Title: Proteome of human HEK-293T cells 8 hours after transduction with HIV-2 pseudovirions (1 to 221 of 887)

HEK-293T is a human embryonic kidney cell line that carries the SV40 large T antigen and is widely used to produce and test lentiviral vectors. Here the cells were exposed to HIV-2-based pseudovirions, which are replication-defective particles that can enter cells, reverse-transcribe and integrate their genome but cannot spread. Transduction was done in serum-free medium with polybrene, and whole cells were collected 8 hours later. The lysate was separated into gel slices and analysed by LC-MS/MS.

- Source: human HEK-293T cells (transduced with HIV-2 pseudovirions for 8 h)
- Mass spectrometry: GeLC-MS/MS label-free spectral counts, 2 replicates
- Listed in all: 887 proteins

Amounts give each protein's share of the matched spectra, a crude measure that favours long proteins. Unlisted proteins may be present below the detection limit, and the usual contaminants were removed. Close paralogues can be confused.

1. HSPD1 – 60 kDa heat shock protein, mitochondrial [P10809] | 49000 ppm
2. ACTG1 – Actin, cytoplasmic 2 [P63261] | 46000 ppm
3. ENO1 – Alpha-enolase [P06733] | 20000 ppm
4. EEF2 – Elongation factor 2 [P13639] | 15000 ppm
5. VIM – Vimentin [P08670] | 15000 ppm
6. HSPA1A/HSPA1B – Heat shock 70 kDa protein 1A [P0DMV8] | 13000 ppm
7. NPM1 – Nucleophosmin [P06748] | 12000 ppm
8. FLNA – Filamin-A [P21333] | 11000 ppm
9. ALDOA – Fructose-bisphosphate aldolase A [P04075] | 10000 ppm
10. HSPA8 – Heat shock cognate 71 kDa protein [P11142] | 10000 ppm
11. NONO – Non-POU domain-containing octamer-binding protein [Q15233] | 9700 ppm
12. EEF1A1 – Elongation factor 1-alpha 1 [P68104] | 9400 ppm
13. H2AC11/H2AC18 – Histone H2A type 1 [P0C0S8] | 8700 ppm
14. SFPQ – Splicing factor, proline- and glutamine-rich [P23246] | 8600 ppm
15. NCL – Nucleolin [P19338] | 8500 ppm
16. HNRNPA2B1 – Heterogeneous nuclear ribonucleoproteins A2/B1 [P22626] | 8300 ppm
17. HSPA5 – Endoplasmic reticulum chaperone BiP [P11021] | 7500 ppm
18. H1-4 – Histone H1.4 [P10412] | 6900 ppm
19. HNRNPM – Heterogeneous nuclear ribonucleoprotein M [P52272] | 6900 ppm
20. PKM – Pyruvate kinase PKM [P14618] | 6600 ppm
21. MYH9 – Myosin-9 [P35579] | 6400 ppm
22. KHSRP – Far upstream element-binding protein 2 [Q92945] | 6200 ppm
23. HNRNPU – Heterogeneous nuclear ribonucleoprotein U [Q00839] | 5900 ppm
24. PHGDH – D-3-phosphoglycerate dehydrogenase [O43175] | 5900 ppm
25. PDIA3 – Protein disulfide-isomerase A3 [P30101] | 5800 ppm
26. MDH2 – Malate dehydrogenase, mitochondrial [P40926] | 5700 ppm
27. CKB – Creatine kinase B-type [P12277] | 5700 ppm
28. RPS27A – Ubiquitin-ribosomal protein eS31 fusion protein [P62979] | 5500 ppm
29. HSPA9 – Stress-70 protein, mitochondrial [GRP75_HUMAN] | 5400 ppm
30. ATP5F1B – ATP synthase F(1) complex subunit beta, mitochondrial [P06576] | 5400 ppm
31. EEF1G – Elongation factor 1-gamma [P26641] | 5300 ppm
32. TUBB – Tubulin beta chain [P07437] | 5200 ppm
33. VCP – Transitional endoplasmic reticulum ATPase [P55072] | 5100 ppm
34. STIP1 – Stress-induced-phosphoprotein 1 [P31948] | 5000 ppm
35. TUBA1B – Tubulin alpha-1B chain [P68363] | 5000 ppm
36. PPIA – Peptidyl-prolyl cis-trans isomerase A [P62937] | 5000 ppm
37. GAPDH – Glyceraldehyde-3-phosphate dehydrogenase [P04406] | 4900 ppm
38. CCT3 – T-complex protein 1 subunit gamma [P49368] | 4700 ppm
39. UBA1 – Ubiquitin-like modifier-activating enzyme 1 [P22314] | 4700 ppm
40. RPL4 – Large ribosomal subunit protein uL4 [P36578] | 4700 ppm
41. HNRNPK – Heterogeneous nuclear ribonucleoprotein K [P61978] | 4600 ppm
42. ATP5F1A – ATP synthase F(1) complex subunit alpha, mitochondrial [P25705] | 4600 ppm
43. NUMA1 – Nuclear mitotic apparatus protein 1 [Q14980] | 4600 ppm
44. PARP1 – Poly [ADP-ribose] polymerase 1 [P09874] | 4500 ppm
45. HNRNPC – Heterogeneous nuclear ribonucleoproteins C1/C2 [P07910] | 4300 ppm
46. EIF3A – Eukaryotic translation initiation factor 3 subunit A [Q14152] | 4100 ppm
47. TRIM28 – Transcription intermediary factor 1-beta [Q13263] | 4000 ppm
48. RPL5 – Large ribosomal subunit protein uL18 [P46777] | 4000 ppm
49. YWHAZ – 14-3-3 protein zeta/delta [P63104] | 3900 ppm
50. H2BC4 – Histone H2B type 1-C/E/F/G/I [P62807] | 3900 ppm
51. DDX17 – Probable ATP-dependent RNA helicase DDX17 [Q92841] | 3900 ppm
52. HNRNPA1 – Heterogeneous nuclear ribonucleoprotein A1 [P09651] | 3800 ppm
53. CCT8 – T-complex protein 1 subunit theta [P50990] | 3800 ppm
54. XRCC6 – X-ray repair cross-complementing protein 6 [P12956] | 3800 ppm
55. HSP90AB1 – Heat shock protein HSP 90-beta [P08238] | 3800 ppm
56. TKT – Transketolase [P29401] | 3700 ppm
57. TLN1 – Talin-1 [Q9Y490] | 3500 ppm
58. RPL24 – Large ribosomal subunit protein eL24 [P83731] | 3400 ppm
59. TPR – Nucleoprotein TPR [P12270] | 3300 ppm
60. TPI1 – Triosephosphate isomerase [P60174] | 3300 ppm
61. RPL6 – Large ribosomal subunit protein eL6 [Q02878] | 3200 ppm
62. CFL1 – Cofilin-1 [P23528] | 3200 ppm
63. RBMX – RNA-binding motif protein, X chromosome [P38159] | 3100 ppm
64. LDHB – L-lactate dehydrogenase B chain [P07195] | 3000 ppm
65. RPS5 – Small ribosomal subunit protein uS7 [P46782] | 2900 ppm
66. H4C1 – Histone H4 [P62805] | 2900 ppm
67. P4HB – Protein disulfide-isomerase [P07237] | 2900 ppm
68. CCT2 – T-complex protein 1 subunit beta [P78371] | 2900 ppm
69. HNRNPD – Heterogeneous nuclear ribonucleoprotein D0 [Q14103] | 2900 ppm
70. MATR3 – Matrin-3 [P43243] | 2800 ppm
71. RPS6 – Small ribosomal subunit protein eS6 [P62753] | 2800 ppm
72. ATP1A1 – Sodium/potassium-transporting ATPase subunit alpha-1 [P05023] | 2800 ppm
73. HMGB1 – High mobility group protein B1 [P09429] | 2800 ppm
74. PRDX1 – Peroxiredoxin-1 [Q06830] | 2700 ppm
75. MTHFD1 – C-1-tetrahydrofolate synthase, cytoplasmic [P11586] | 2700 ppm
76. HNRNPDL – Heterogeneous nuclear ribonucleoprotein D-like [O14979] | 2600 ppm
77. AK2 – Adenylate kinase 2, mitochondrial [P54819] | 2600 ppm
78. PTBP1 – Polypyrimidine tract-binding protein 1 [P26599] | 2600 ppm
79. EIF4A1 – Eukaryotic initiation factor 4A-I [P60842] | 2600 ppm
80. EIF4G1 – Eukaryotic translation initiation factor 4 gamma 1 [Q04637] | 2500 ppm
81. PDIA4 – Protein disulfide-isomerase A4 [P13667] | 2500 ppm
82. YWHAE – 14-3-3 protein epsilon [P62258] | 2500 ppm
83. RPL19 – Large ribosomal subunit protein eL19 [P84098] | 2500 ppm
84. DDX5 – Probable ATP-dependent RNA helicase DDX5 [P17844] | 2500 ppm
85. VCL – Vinculin [P18206] | 2500 ppm
86. CCT5 – T-complex protein 1 subunit epsilon [P48643] | 2500 ppm
87. RPS12 – Small ribosomal subunit protein eS12 [P25398] | 2400 ppm
88. PCBP1 – Poly(rC)-binding protein 1 [Q15365] | 2400 ppm
89. RRBP1 – Ribosome-binding protein 1 [Q9P2E9] | 2400 ppm
90. HSP90AA1 – Heat shock protein HSP 90-alpha [P07900] | 2400 ppm
91. RPS8 – Small ribosomal subunit protein eS8 [P62241] | 2300 ppm
92. ACTN4 – Alpha-actinin-4 [O43707] | 2300 ppm
93. PLEC – Plectin [Q15149] | 2300 ppm
94. RPS7 – Small ribosomal subunit protein eS7 [P62081] | 2300 ppm
95. PGAM1 – Phosphoglycerate mutase 1 [P18669] | 2300 ppm
96. PLS3 – Plastin-3 [P13797] | 2300 ppm
97. FLNB – Filamin-B [O75369] | 2300 ppm
98. FASN – Fatty acid synthase [P49327] | 2200 ppm
99. SF3B2 – Splicing factor 3B subunit 2 [Q13435] | 2200 ppm
100. RPL8 – Large ribosomal subunit protein uL2 [P62917] | 2200 ppm
101. YWHAQ – 14-3-3 protein theta [P27348] | 2200 ppm
102. RPL13 – Large ribosomal subunit protein eL13 [P26373] | 2200 ppm
103. YBX1 – Y-box-binding protein 1 [P67809] | 2200 ppm
104. CCT7 – T-complex protein 1 subunit eta [Q99832] | 2100 ppm
105. EEF1D – Elongation factor 1-delta [P29692] | 2100 ppm
106. HSP90B1 – Endoplasmin [P14625] | 2100 ppm
107. EZR – Ezrin [P15311] | 2100 ppm
108. RPS20 – Small ribosomal subunit protein uS10 [P60866] | 2100 ppm
109. PCNA – Proliferating cell nuclear antigen [P12004] | 2100 ppm
110. RPL3 – Large ribosomal subunit protein uL3 [P39023] | 2100 ppm
111. PHB – Prohibitin [PHB_HUMAN] | 2000 ppm
112. ILF3 – Interleukin enhancer-binding factor 3 [Q12906] | 2000 ppm
113. HNRNPH1 – Heterogeneous nuclear ribonucleoprotein H [P31943] | 2000 ppm
114. MYH10 – Myosin-10 [P35580] | 2000 ppm
115. SRSF1 – Serine/arginine-rich splicing factor 1 [Q07955] | 2000 ppm
116. RPS14 – Small ribosomal subunit protein uS11 [P62263] | 2000 ppm
117. CCT4 – T-complex protein 1 subunit delta [P50991] | 2000 ppm
118. AMOT – Angiomotin [Q4VCS5] | 2000 ppm
119. H1-2 – Histone H1.2 [P16403] | 2000 ppm
120. SNW1 – SNW domain-containing protein 1 [Q13573] | 2000 ppm
121. RPL17 – Large ribosomal subunit protein uL22 [P18621] | 1900 ppm
122. GANAB – Neutral alpha-glucosidase AB [Q14697] | 1900 ppm
123. PGK1 – Phosphoglycerate kinase 1 [P00558] | 1900 ppm
124. CACYBP – Calcyclin-binding protein [Q9HB71] | 1900 ppm
125. HNRNPR – Heterogeneous nuclear ribonucleoprotein R [O43390] | 1900 ppm
126. RPS11 – Small ribosomal subunit protein uS17 [P62280] | 1900 ppm
127. CDC37 – Hsp90 co-chaperone Cdc37 [Q16543] | 1900 ppm
128. XRCC5 – X-ray repair cross-complementing protein 5 [P13010] | 1900 ppm
129. SPTAN1 – Spectrin alpha chain, non-erythrocytic 1 [Q13813] | 1900 ppm
130. RUVBL2 – RuvB-like 2 [Q9Y230] | 1800 ppm
131. H3C15 – Histone H3.2 [Q71DI3] | 1800 ppm
132. PRKCSH – Glucosidase 2 subunit beta [P14314] | 1800 ppm
133. RPL11 – Large ribosomal subunit protein uL5 [P62913] | 1800 ppm
134. HNRNPL – Heterogeneous nuclear ribonucleoprotein L [P14866] | 1800 ppm
135. EIF5A – Eukaryotic translation initiation factor 5A-1 [P63241] | 1700 ppm
136. RPS17 – Small ribosomal subunit protein eS17 [P08708] | 1700 ppm
137. RPS3A – Small ribosomal subunit protein eS1 [P61247] | 1700 ppm
138. YWHAB – 14-3-3 protein beta/alpha [P31946] | 1700 ppm
139. PRKDC – DNA-dependent protein kinase catalytic subunit [P78527] | 1700 ppm
140. FUBP1 – Far upstream element-binding protein 1 [Q96AE4] | 1700 ppm
141. PDIA6 – Protein disulfide-isomerase A6 [Q15084] | 1700 ppm
142. RPSA – Small ribosomal subunit protein uS2 [P08865] | 1600 ppm
143. PFAS – Phosphoribosylformylglycinamidine synthase [O15067] | 1600 ppm
144. PDCD6IP – Programmed cell death 6-interacting protein [Q8WUM4] | 1600 ppm
145. PSMA1 – Proteasome subunit alpha type-1 [P25786] | 1600 ppm
146. EEF1B2 – Elongation factor 1-beta [P24534] | 1600 ppm
147. RPL29 – Large ribosomal subunit protein eL29 [P47914] | 1600 ppm
148. TPM4 – Tropomyosin alpha-4 chain [P67936] | 1500 ppm
149. RPL26 – Large ribosomal subunit protein uL24 [P61254] | 1500 ppm
150. KPNB1 – Importin subunit beta-1 [Q14974] | 1500 ppm
151. SRSF3 – Serine/arginine-rich splicing factor 3 [P84103] | 1500 ppm
152. SMC1A – Structural maintenance of chromosomes protein 1A [Q14683] | 1500 ppm
153. RPL7A – Large ribosomal subunit protein eL8 [P62424] | 1500 ppm
154. PA2G4 – Proliferation-associated protein 2G4 [Q9UQ80] | 1500 ppm
155. CLTC – Clathrin heavy chain 1 [Q00610] | 1500 ppm
156. AMY1A/AMY1B/AMY1C – Alpha-amylase 1A [P0DUB6] | 1400 ppm
157. VARS1 – Valine--tRNA ligase [P26640] | 1400 ppm
158. NAP1L1 – Nucleosome assembly protein 1-like 1 [P55209] | 1400 ppm
159. KIF5B – Kinesin-1 heavy chain [P33176] | 1400 ppm
160. RAN – GTP-binding nuclear protein Ran [P62826] | 1400 ppm
161. HNRNPAB – Heterogeneous nuclear ribonucleoprotein A/B [Q99729] | 1400 ppm
162. SRSF2 – Serine/arginine-rich splicing factor 2 [Q01130] | 1400 ppm
163. MIF – Macrophage migration inhibitory factor [P14174] | 1400 ppm
164. SF3A1 – Splicing factor 3A subunit 1 [Q15459] | 1400 ppm
165. PFN1 – Profilin-1 [P07737] | 1400 ppm
166. HNRNPA3 – Heterogeneous nuclear ribonucleoprotein A3 [P51991] | 1400 ppm
167. TUBB4B – Tubulin beta-4B chain [P68371] | 1400 ppm
168. DHX9 – ATP-dependent RNA helicase A [Q08211] | 1400 ppm
169. ATIC – Bifunctional purine biosynthesis protein ATIC [P31939] | 1400 ppm
170. PGRMC1 – Membrane-associated progesterone receptor component 1 [O00264] | 1300 ppm
171. SHMT2 – Serine hydroxymethyltransferase, mitochondrial [P34897] | 1300 ppm
172. RPL14 – Large ribosomal subunit protein eL14 [P50914] | 1300 ppm
173. CSE1L – Exportin-2 [P55060] | 1300 ppm
174. SF1 – Splicing factor 1 [Q15637] | 1300 ppm
175. KPNA2 – Importin subunit alpha-1 [P52292] | 1300 ppm
176. PABPC1 – Polyadenylate-binding protein 1 [P11940] | 1300 ppm
177. IMPDH2 – Inosine-5'-monophosphate dehydrogenase 2 [P12268] | 1300 ppm
178. RPL7 – Large ribosomal subunit protein uL30 [P18124] | 1300 ppm
179. ST13 – Hsc70-interacting protein [P50502] | 1300 ppm
180. PRDX6 – Peroxiredoxin-6 [P30041] | 1200 ppm
181. THRAP3 – Thyroid hormone receptor-associated protein 3 [Q9Y2W1] | 1200 ppm
182. RPL36 – Large ribosomal subunit protein eL36 [Q9Y3U8] | 1200 ppm
183. SLC1A5 – Neutral amino acid transporter B(0) [Q15758] | 1200 ppm
184. SND1 – Staphylococcal nuclease domain-containing protein 1 [Q7KZF4] | 1200 ppm
185. RPL12 – Large ribosomal subunit protein uL11 [P30050] | 1200 ppm
186. CANX – Calnexin [P27824] | 1200 ppm
187. KHDRBS1 – KH domain-containing, RNA-binding, signal transduction-associated protein 1 [Q07666] | 1200 ppm
188. POLDIP3 – Polymerase delta-interacting protein 3 [Q9BY77] | 1200 ppm
189. EPRS1 – Bifunctional glutamate/proline--tRNA ligase [P07814] | 1200 ppm
190. RBBP7 – Histone-binding protein RBBP7 [Q16576] | 1200 ppm
191. HNRNPA0 – Heterogeneous nuclear ribonucleoprotein A0 [Q13151] | 1100 ppm
192. CAPRIN1 – Caprin-1 [Q14444] | 1100 ppm
193. AHCY – Adenosylhomocysteinase [P23526] | 1100 ppm
194. ERH – Enhancer of rudimentary homolog [P84090] | 1100 ppm
195. SF3B1 – Splicing factor 3B subunit 1 [O75533] | 1100 ppm
196. CAPZB – F-actin-capping protein subunit beta [P47756] | 1100 ppm
197. NUDC – Nuclear migration protein nudC [Q9Y266] | 1100 ppm
198. ACLY – ATP-citrate synthase [P53396] | 1100 ppm
199. RPL10A – Large ribosomal subunit protein uL1 [P62906] | 1100 ppm
200. RARS1 – Arginine--tRNA ligase, cytoplasmic [P54136] | 1100 ppm
201. TCP1 – T-complex protein 1 subunit alpha [P17987] | 1100 ppm
202. SRSF6 – Serine/arginine-rich splicing factor 6 [Q13247] | 1100 ppm
203. ERP29 – Endoplasmic reticulum resident protein 29 [P30040] | 1100 ppm
204. EIF3C – Eukaryotic translation initiation factor 3 subunit C [Q99613] | 1100 ppm
205. RPL35 – Large ribosomal subunit protein uL29 [P42766] | 1100 ppm
206. U2AF2 – Splicing factor U2AF 65 kDa subunit [P26368] | 1100 ppm
207. DDX21 – Nucleolar RNA helicase 2 [Q9NR30] | 1100 ppm
208. IGF2BP1 – Insulin-like growth factor 2 mRNA-binding protein 1 [Q9NZI8] | 1000 ppm
209. CALR – Calreticulin [P27797] | 1000 ppm
210. TALDO1 – Transaldolase [P37837] | 1000 ppm
211. FKBP4 – Peptidyl-prolyl cis-trans isomerase FKBP4 [Q02790] | 1000 ppm
212. RANGAP1 – Ran GTPase-activating protein 1 [P46060] | 1000 ppm
213. SRRM2 – Serine/arginine repetitive matrix protein 2 [Q9UQ35] | 1000 ppm
214. PSMD6 – 26S proteasome non-ATPase regulatory subunit 6 [Q15008] | 980 ppm
215. RANBP1 – Ran-specific GTPase-activating protein [P43487] | 980 ppm
216. DDX3X – ATP-dependent RNA helicase DDX3X [O00571] | 970 ppm
217. SFXN1 – Sideroflexin-1 [Q9H9B4] | 970 ppm
218. RPL23 – Large ribosomal subunit protein uL14 [P62829] | 970 ppm
219. DLD – Dihydrolipoyl dehydrogenase, mitochondrial [P09622] | 970 ppm
220. EDC4 – Enhancer of mRNA-decapping protein 4 [Q6P2E9] | 960 ppm
221. STOML2 – Stomatin-like protein 2, mitochondrial [Q9UJZ1] | 960 ppm

The most abundant proteins are mainly chaperones (HSPD1, HSPA1A/B, HSPA8, HSPA5), cytoskeletal proteins (actin, vimentin, filamin A), glycolytic enzymes (enolase, aldolase, pyruvate kinase) and nuclear RNA-binding proteins such as NONO, SFPQ, nucleolin and several hnRNPs. This mix is typical of a fast-growing cultured cell line. The values are each protein's share of all spectra in the sample, not absolute amounts, and spectral counting tends to favour large, abundant proteins. At 8 hours the viral life cycle is still in its early stages.